**FOXJ2, Forkhead box protein J2, Homo sapiens [Q9P0K8]**

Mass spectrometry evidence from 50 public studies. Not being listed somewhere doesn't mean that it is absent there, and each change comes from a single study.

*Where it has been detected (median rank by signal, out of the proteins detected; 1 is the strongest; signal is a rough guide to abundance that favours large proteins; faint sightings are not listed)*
Merkel cell carcinoma xenograft tumor (Homo sapiens with Mus musculus)	#4000 of 11000 (1 study)
iPSC-derived macrophages	#3800 of 9100 (1 study)
SEM cells	#3700 of 8100 (1 study)
head and neck squamous cell carcinoma tumor	#4000 of 9200 (1 study)
dermal fibroblasts	#3900 of 7500 (2 studies, 3800 to 4000)
neurons	#3500 of 5800 (1 study)
LPS141 cells	#3900 of 6600 (1 study)
double-positive cells	#3700 of 5800 (1 study)
TIG-3 cells	#4100 of 6700 (1 study)
K029A cells	#4100 of 6300 (1 study)
K562 cells	#4300 of 6900 (1 study)
giant cell tumor of bone cells	#4500 of 7000 (1 study)
SW480 cells	#4800 of 7700 (2 studies)
LS1034 cells	#5000 of 7900 (1 study)
A549 cells	#5200 of 8600 (2 studies, 4200 to 6300)
HepG2 cells	#5300 of 8200 (1 study)
osteosarcoma cells	#4900 of 7100 (1 study)
IMR-90 cells	#5400 of 8500 (1 study)
trophectoderm-like cells	#5500 of 8600 (1 study)
SNU-C5 cells (Homo sapiens with Escherichia coli)	#5700 of 9100 (1 study)
SNU-C5 cells	#5400 of 8000 (1 study)
KCNR cells	#5700 of 8700 (1 study)
HEK293 cells	#5800 of 8700 (1 study)
JJN-3 cells	#5700 of 8400 (1 study)
HCT116 cells	#5900 of 8700 (3 studies, 5800 to 7300)
U2OS cells	#6000 of 9000 (2 studies, 5100 to 6900)
MAST109 cells	#6000 of 8700 (1 study)
Mast97 cells	#6000 of 8700 (1 study)
1321N1 cells	#6900 of 11000 (1 study)

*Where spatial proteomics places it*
nucleus	NCI-H1568 cells, NCI-H1975 cells, NCI-H2009 cells, NCI-H727 cells, HEK293 cells
nucleosol	MCF7 cells, NCI-H322 cells

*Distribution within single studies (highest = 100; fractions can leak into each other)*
SUM149PT cells 100, BT-20 cells 67, HCC1143 cells 62, HCC38 cells 61, down to T47D cells 32
HCC1937 cells 100, MDA-MB-453 cells 78, SUM185PE cells 67, MDA-MB-468 cells 65, down to HCC2157 cells 49

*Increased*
embryoid bodies differentiated from human H9 embryonic stem cells vs human H9 embryonic stem cells; embryoid body differentiation vs undifferentiated stem cells: 1.3-fold (n=3)
human PaTu-8902 pancreatic cancer cells; 5 uM brequinar (7 days) vs DMSO: 1.5-fold (n=3)

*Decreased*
human 1BR3-hTERT immortalized fibroblasts; 6 Gy irradiation (48 h) vs untreated, in PBRM1 knockout cells: 1.9-fold (n=2)
primary B cells isolated from human peripheral blood and cultured; EBV infection (2 days) vs uninfected: 1.3-fold (n=3)
primary B cells isolated from human peripheral blood and cultured; EBV infection (4 days) vs uninfected: 1.3-fold (n=3)
primary B cells isolated from human peripheral blood and cultured; EBV infection (7 days) vs uninfected: 1.5-fold (n=3)
primary B cells isolated from human peripheral blood and cultured; EBV infection (14 days) vs uninfected: 1.7-fold (n=3)
primary B cells isolated from human peripheral blood and cultured; EBV infection (28 days) vs uninfected: 1.7-fold (n=3)
FACS-sorted erythroid cells from in vitro differentiation of human CD34+ hematopoietic stem and progenitor cells; orthochromatic stage vs polychromatophilic stage: 1.5-fold (n=4)
human HEK293T cells; miR-34a vs negative control siRNA: 2-fold (n=5)
human HEK293T cells; abasic-modified miR-34a vs negative control siRNA: 1.7-fold (n=5)
human HMC3 microglial cells; narciclasine (24 h) vs DMSO: 1.7-fold (n=3)
human HMC3 microglial cells; Torin2 (24 h) vs DMSO: 2-fold (n=3)
human HT29 colorectal cancer cells; PHD2 and GSTP1 double knockout vs control: 1.6-fold (n=3)
proliferative early-passage human IMR90 lung fibroblasts; serum starvation (0.01% FBS, 1 day) vs complete medium: 1.5-fold (n=3)
human induced pluripotent stem cells 201B7 vs human dermal fibroblasts HDF1388 in culture; iPSC 201B7 vs parental dermal fibroblasts: quantified only in Fibroblasts (n=3)
human LNCaP cells grown in charcoal-stripped serum medium; 10 nM R1881 vs ethanol vehicle: 2-fold (n=3)
human MCF7 breast cancer cells; long-term estrogen deprivation vs parental regular medium: 1.7-fold (n=3)
human SH-SY5Y neuroblastoma cells; differentiated vs undifferentiated, wild type: quantified only in Undiff WT (n=3)
human SH-SY5Y neuroblastoma cells; differentiation for 10 days vs undifferentiated, wild type: 1.5-fold (n=3)
chromatin fraction of human U2OS cells; H2O2 (60 min) vs untreated: 3.6-fold (n=4)

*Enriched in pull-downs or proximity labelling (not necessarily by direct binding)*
APEX proximity-labelling streptavidin pull-downs from human HEK293 cells expressing mu-opioid receptor; EYA4-APEX vs cytosolic APEX: 5-fold (n=3)

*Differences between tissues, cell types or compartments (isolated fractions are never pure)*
Homo sapiens; PC3 vs 22RV1 cells, both vehicle controls in full medium: 4.7-fold lower (n=2)

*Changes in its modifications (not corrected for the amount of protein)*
S164 phosphorylation (Q9P0K8): human BT-474 cells; 10% serum (10 min) vs untreated: 25-fold lower (n=4)
S170 phosphorylation (Q9P0K8): human RPE1 epithelial cells; DYRK1B-SFB overexpression (doxycycline, 36 h) vs DYRK1B control line: 1.3-fold lower (n=2)
S172 phosphorylation (Q9P0K8): human HaCaT cells; 10% serum (10 min) vs untreated: 2.8-fold lower (n=4)
S43 phosphorylation (Q9P0K8): human OVCAR5 ovarian cancer cells; cisplatin for 24 h vs untreated, V5 control cells: quantified only in V5 cisplatin 24h (n=4)
S8 phosphorylation (Q9P0K8): human OVCAR5 ovarian cancer cells; cisplatin for 24 h vs untreated, V5-CT45 cells: 2.2-fold lower (n=4)